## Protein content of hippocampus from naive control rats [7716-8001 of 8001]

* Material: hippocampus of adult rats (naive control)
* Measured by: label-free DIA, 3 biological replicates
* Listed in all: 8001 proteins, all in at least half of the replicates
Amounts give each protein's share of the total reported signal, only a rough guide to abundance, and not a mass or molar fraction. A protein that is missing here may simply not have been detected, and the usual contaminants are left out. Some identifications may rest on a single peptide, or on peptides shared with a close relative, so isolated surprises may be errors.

Dtnbp1: 2.7 ppm; G6pc1: 2.7 ppm; Zmat3: 2.7 ppm; Med23: 2.7 ppm; Pfkfb3: 2.7 ppm; Golim4: 2.7 ppm; Plk2: 2.7 ppm; Phlda1: 2.7 ppm; Nek6: 2.7 ppm; Dlc1: 2.7 ppm; Fgf1: 2.7 ppm; Lyrm2: 2.7 ppm; Cuedc1: 2.7 ppm; Dennd2b: 2.7 ppm; Hpdl: 2.7 ppm; Gng8: 2.7 ppm; Spen: 2.7 ppm; Shf: 2.7 ppm; Ifi47: 2.7 ppm; Aif1l: 2.6 ppm; Phc2: 2.6 ppm; Wdr35: 2.6 ppm; Aptx: 2.6 ppm; Phf21b: 2.6 ppm; Itih2: 2.6 ppm.
Itga5: 2.6 ppm; Naaladl2: 2.6 ppm; Ebna1bp2: 2.6 ppm; RGD1560700_predicted: 2.6 ppm; Tpi1l1: 2.6 ppm; Rfc3: 2.6 ppm; Chka: 2.6 ppm; Trmt1l: 2.6 ppm; Trdmt1: 2.6 ppm; Bmp3: 2.6 ppm; Serpinb6b: 2.6 ppm; Zmynd11: 2.6 ppm; Pcdhga8: 2.6 ppm; Trim27: 2.5 ppm; Trpc3: 2.5 ppm; Slc25a28: 2.5 ppm; Cmss1: 2.5 ppm; Ldlrap1: 2.5 ppm; Parn: 2.5 ppm; Stbd1: 2.5 ppm; Pan3: 2.5 ppm; Ptov1: 2.5 ppm; Plpp4: 2.5 ppm; Ptgr1: 2.5 ppm; Oprm1: 2.5 ppm.
Atp7a: 2.5 ppm; RT1-Aw2: 2.5 ppm; Zfp593: 2.5 ppm; Kcnip1: 2.5 ppm; Klhl7: 2.5 ppm; Nell1: 2.5 ppm; Tnfaip3: 2.5 ppm; Slc30a6: 2.5 ppm; Clec2d11: 2.5 ppm; Nradd: 2.5 ppm; Tprn: 2.5 ppm; Nbr1: 2.5 ppm; Cib1: 2.5 ppm; Rnf149: 2.5 ppm; Npy5r: 2.4 ppm; Axin1: 2.4 ppm; Tspan33: 2.4 ppm; Arfrp1: 2.4 ppm; Zdhhc2: 2.4 ppm; Gulp1: 2.4 ppm; Septin10: 2.4 ppm; Sumo3: 2.4 ppm; Kank3: 2.4 ppm; Ces1c: 2.4 ppm; Sp100: 2.4 ppm.
Mdc1: 2.4 ppm; Arl6ip6: 2.4 ppm; Cpsf4: 2.4 ppm; Vkorc1l1: 2.4 ppm; Rasd2: 2.4 ppm; Lztr1: 2.3 ppm; Rpp38: 2.3 ppm; Btd: 2.3 ppm; Fam118a: 2.3 ppm; Tmem168: 2.3 ppm; Insyn1: 2.3 ppm; Cabin1: 2.3 ppm; Myo16: 2.3 ppm; Cbln4: 2.3 ppm; Sstr2: 2.3 ppm; Abcb11: 2.3 ppm; Hpgds: 2.3 ppm; Tent4b: 2.3 ppm; Arhgap27: 2.2 ppm; Tango6: 2.2 ppm; Sema3a: 2.2 ppm; Med8: 2.2 ppm; Fam221a: 2.2 ppm; Kat5: 2.2 ppm; Slc17a8: 2.2 ppm.
Tafazzin: 2.2 ppm; Phlda3: 2.2 ppm; Pnisr: 2.2 ppm; Yif1a: 2.2 ppm; Cluap1: 2.2 ppm; Dhx8: 2.2 ppm; Sfrp1: 2.2 ppm; Slit2: 2.2 ppm; Asf1a: 2.2 ppm; Taf8: 2.2 ppm; Atg4d: 2.2 ppm; Ifnar2: 2.2 ppm; Peli2: 2.2 ppm; Virma: 2.1 ppm; Mief2: 2.1 ppm; Qsox2: 2.1 ppm; Rprm: 2.1 ppm; Pou3f4/Pou3f3: 2.1 ppm; Cd276: 2.1 ppm; Nsd3: 2.1 ppm; Bcl2: 2.1 ppm; Tmppe: 2.1 ppm; Afap1l2: 2.1 ppm; Slc13a4: 2 ppm; Sgcd: 2 ppm.
Tm6sf1: 2 ppm; Prr15: 2 ppm; Tgfbr1: 2 ppm; Myo9b: 2 ppm; Syngr2: 2 ppm; Vangl1: 2 ppm; RGD1308026_predicted: 2 ppm; Pigg: 2 ppm; Lypd3: 2 ppm; Pex2: 2 ppm; Tada1: 2 ppm; Kcna5: 2 ppm; Brat1: 2 ppm; Rpap2: 2 ppm; Olig1: 1.9 ppm; rCG_51106: 1.9 ppm; Dnajc21: 1.9 ppm; Tsr1: 1.9 ppm; Rnf213: 1.9 ppm; Rbm34: 1.9 ppm; Mnat1: 1.9 ppm; Tnfaip1: 1.9 ppm; Akap10_predicted: 1.8 ppm; Skap2: 1.8 ppm; Zc3h12b: 1.8 ppm.
Ankzf1: 1.8 ppm; Pet100: 1.8 ppm; Sik2: 1.8 ppm; Manea: 1.8 ppm; Zfp280d: 1.8 ppm; Nt5dc2: 1.8 ppm; Man1a1: 1.8 ppm; Irs1: 1.8 ppm; Kdm5d: 1.8 ppm; Nbn: 1.8 ppm; Hmces: 1.7 ppm; Kcnh5: 1.7 ppm; Slc22a5: 1.7 ppm; Cmtm3: 1.7 ppm; Usp34: 1.7 ppm; Ilrun: 1.7 ppm; C1h19orf47: 1.7 ppm; Foxp1: 1.7 ppm; Mllt3: 1.7 ppm; Znf384: 1.7 ppm; Gatad2a: 1.7 ppm; Fam76b: 1.7 ppm; Trpc6: 1.7 ppm; Gas6: 1.7 ppm; Trim7: 1.7 ppm.
Ecd: 1.6 ppm; Dna2: 1.6 ppm; Secisbp2l: 1.6 ppm; Sypl2: 1.6 ppm; Senp2: 1.6 ppm; Poll: 1.6 ppm; Tusc1: 1.6 ppm; Rfxap: 1.6 ppm; Egflam: 1.6 ppm; Nrf1: 1.6 ppm; Casd1: 1.6 ppm; Pde8a: 1.6 ppm; Brd8: 1.6 ppm; Armcx4: 1.6 ppm; Ednra: 1.6 ppm; Mapkbp1: 1.6 ppm; RGD1560195_predicted: 1.5 ppm; Antxr2: 1.5 ppm; C11h22orf39: 1.5 ppm; Ctcf: 1.4 ppm; Mgat5: 1.4 ppm; Nphp1: 1.4 ppm; Telo2: 1.4 ppm; Gnpnat1: 1.4 ppm; Rragd: 1.4 ppm.
Chst10: 1.4 ppm; St3gal4: 1.4 ppm; Tlk2_predicted: 1.4 ppm; Echdc3: 1.4 ppm; Tada3: 1.4 ppm; Slc45a4: 1.4 ppm; Crhr1/Crhr2: 1.4 ppm; Ptprd: 1.4 ppm; Tab2: 1.3 ppm; Gpr149: 1.3 ppm; Ccdc149: 1.3 ppm; Gtf2h3: 1.3 ppm; Mif4gd: 1.3 ppm; Lrig2: 1.3 ppm; Bfsp2: 1.3 ppm; Eef2k: 1.3 ppm; Trim21: 1.3 ppm; Npr2: 1.3 ppm; Irak1bp1: 1.3 ppm; Sdk1: 1.3 ppm; Rarres2: 1.2 ppm; Mau2: 1.2 ppm; Tap2: 1.2 ppm; P2rx4: 1.2 ppm; Pml: 1.2 ppm.
Rgn: 1.2 ppm; Men1: 1.2 ppm; Ints12: 1.2 ppm; Triobp: 1.2 ppm; Rfx1: 1.2 ppm; Rbpms: 1.2 ppm; Kdm3a: 1.2 ppm; Limd1: 1.1 ppm; Ints6: 1.1 ppm; Med31: 1.1 ppm; Fam135b: 1.1 ppm; Tgfb2: 1.1 ppm; Cdh22: 1.1 ppm; Sufu: 1.1 ppm; Dtx2: 1.1 ppm; Ftsj3: 1.1 ppm; Adgrf5: 1.1 ppm; Klhl17: 1.1 ppm; Usp53: 1.1 ppm; Mthfsd: 1.1 ppm; Rab11fip4: 1.1 ppm; Inpp5e: 1 ppm; Abcg3l4: 1 ppm; F2: 1 ppm; Slc36a1: 1 ppm.
Fosb: 1 ppm; Smarcad1: 0.99 ppm; Cnksr3: 0.96 ppm; Tnni3k: 0.96 ppm; Myo10: 0.95 ppm; Fmnl3: 0.95 ppm; Reck: 0.94 ppm; Gtdc1: 0.93 ppm; Emcn: 0.93 ppm; Odf2: 0.92 ppm; Emsy: 0.91 ppm; Stard5: 0.9 ppm; Asic4: 0.86 ppm; Gprasp3: 0.86 ppm; Suds3: 0.85 ppm; Fkbp7: 0.84 ppm; Cryzl2: 0.83 ppm; Zfp787: 0.82 ppm; Rasl12: 0.79 ppm; Bmal1: 0.78 ppm; Card9: 0.76 ppm; Slc9a9: 0.72 ppm; Fkbp10: 0.72 ppm; Dnaaf2: 0.71 ppm; Klhl29: 0.71 ppm.
Gmip: 0.67 ppm; Nek4: 0.64 ppm; Kirrel1: 0.63 ppm; Mknk1: 0.58 ppm; Dnttip2: 0.52 ppm; Ift80: 0.51 ppm; Exosc3: 0.51 ppm; Manbal: 0.51 ppm; Ube2ql1: 0.49 ppm; Slc36a4: 0.38 ppm; Fbxo11: 0.34 ppm.